Metabolites annotated in tomato (Solanum lycopersicum) roots by positive-mode LC-MS/MS

Roots of tomato plants were extracted and analysed by untargeted liquid chromatography–tandem mass spectrometry in positive ion mode. The plants belonged to an endophyte study, and inoculated and uninoculated plants are combined. Metabolites were identified by matching fragment spectra to reference libraries.

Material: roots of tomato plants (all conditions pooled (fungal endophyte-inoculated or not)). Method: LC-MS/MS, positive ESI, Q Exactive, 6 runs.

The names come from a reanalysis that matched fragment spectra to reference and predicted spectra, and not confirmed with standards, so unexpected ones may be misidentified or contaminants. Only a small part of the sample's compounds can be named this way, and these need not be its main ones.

| name | runs seen in |
| --- | --- |
| Acetylagmatine | 6/6 |
| Feruloylagmatine | 6/6 |
| Feruloyltyramine | 6/6 |
| gamma-Glutamylglutamic acid | 6/6 |
| Glycerophosphocholine | 6/6 |
| N-Feruloyl-3-methoxytyramine | 6/6 |
| N6-Threonylcarbamoyladenosine | 6/6 |
| Pantothenic acid | 6/6 |
| Phosphocholine | 6/6 |
| Sinapic acid | 6/6 |
| Caffeoylputrescine | 5/6 |
| Feruloylputrescine | 5/6 |
| Uracil | 5/6 |
| Citric acid | 4/6 |
| Tropine | 4/6 |
| 4-Guanidinobutanoic acid | 3/6 |
| Quinic acid | 3/6 |
| 1-beta-D-Glucopyranosyl-tryptophan | 2/6 |
| Cinnamic acid | 2/6 |
| N-Acetylglucosamine | 2/6 |
| Tryptophan | 2/6 |

Agmatine derivatives are prominent, with acetylagmatine and feruloylagmatine found in every run alongside feruloyltyramine and N-feruloyl-3-methoxytyramine. The annotation of tropine, a tropane alkaloid precursor, is tentative, because tomato is not known for tropane alkaloids.